**5-Aminoimidazole ribotide**

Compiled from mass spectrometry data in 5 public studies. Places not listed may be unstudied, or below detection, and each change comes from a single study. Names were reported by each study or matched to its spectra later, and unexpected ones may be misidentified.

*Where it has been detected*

- larva (Danio rerio) | 1 study
- fibroblasts (Homo sapiens) | 1 study
- soft tissue sarcoma (Mus musculus) | 1 study
- liver (Mus musculus) | 1 study
- intestinal epithelial cells (Mus musculus) | 1 study

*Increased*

- cultured human fibroblasts from patients; 5 days low serum vs standard culture, patient fibroblasts: 14-fold (n=7)
- cultured human fibroblasts from patients; 5 days low serum vs standard culture, control fibroblasts: 9.5-fold (n=7)
- intestinal epithelial cells from the proximal small intestine of adult Dars2 fl/fl mice; Dars2 knockout vs control, both Dars2 fl/fl mice given tamoxifen: 350-fold (n=8)